Erich1, Glutamate rich 1 in Mus musculus [E9PY43]

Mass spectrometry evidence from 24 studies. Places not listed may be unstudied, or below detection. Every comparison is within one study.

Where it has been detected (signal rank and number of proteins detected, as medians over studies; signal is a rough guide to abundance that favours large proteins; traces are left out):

MIN6 cells [no. 490 of 8300 (1 study)]
Th2 cells [no. 2500 of 7200 (1 study)]
CGR8 cells [no. 2800 of 6000 (1 study)]
IMG microglial cells [no. 3400 of 8300 (1 study)]
embryonic stem cells [no. 2800 of 5000 (3 studies, 2700 to 3400)]
neural progenitor cells [no. 3200 of 6300 (1 study)]
ML-1 cells [no. 3600 of 7000 (1 study)]
CD8+ T cells [no. 4000 of 7900 (1 study)]
Th17 cells [no. 3500 of 6000 (1 study)]
hepatoma cells [no. 4200 of 8600 (1 study)]
podocytes [no. 4000 of 7400 (1 study)]
T cells [no. 3800 of 6100 (1 study)]
embryonic fibroblasts [no. 4700 of 7300 (2 studies, 4200 to 5300)]
lymph node T cells [no. 4700 of 7000 (1 study)]
pluripotent stem cells [no. 4800 of 7000 (1 study)]
blood progenitor cells [no. 5800 of 8300 (1 study)]

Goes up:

TLR9 ligand added vs none, in wild-type B cells stimulated with anti-IgM and anti-CD40 — splenic CD23+ B cells from mice, purified and stimulated in vitro — 1.5× (n=4)
TLR9 ligand added vs none, in Rock1 knockout B cells stimulated with anti-IgM and anti-CD40 — splenic CD23+ B cells from mice, purified and stimulated in vitro — 1.6× (n=4)
anti-CD40 + IL-4 (40 h) vs naive — B cells purified from lymph nodes of adult C57BL/6 mice — 2.1× (n=3)
anti-IgM + anti-CD40 (40 h) vs naive — B cells purified from lymph nodes of adult C57BL/6 mice — 1.9× (n=3)
anti-IgM + anti-CD40 + IL-4 (40 h) vs naive — B cells purified from lymph nodes of adult C57BL/6 mice — 2.6× (n=3)
anti-IgM + IL-4 (40 h) vs naive — B cells purified from lymph nodes of adult C57BL/6 mice — 2.6× (n=3)

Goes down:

48 h of epiblast-like cell induction vs untreated — mouse embryonic stem cells (E14TG2a) differentiated towards epiblast-like cells — 1.7× (n=4)
72 h of epiblast-like cell induction vs untreated — mouse embryonic stem cells (E14TG2a) differentiated towards epiblast-like cells — 1.6× (n=4)
serum/LIF steady state vs 2iL ground state — mouse E14Tg2a embryonic stem cells — quantified only in 2iL ground state (n=3)
epiblast-like stem cells (72 h) vs 2iL ground state — mouse E14Tg2a embryonic stem cells — quantified only in 2iL ground state (n=3)
2iL to serum/LIF for 1 day vs 2iL — mouse E14Tg2a embryonic stem cells — quantified only in 2iL ground state (n=3)
2iL to serum/LIF for 3 days vs 2iL — mouse E14Tg2a embryonic stem cells — quantified only in 2iL ground state (n=3); this study has 2 more such comparisons
Slc6a6 (TauT) knockout vs wild type — Lin-negative leukemia stem cells sorted from spleens of leukemic mice — 1.9× (n=5)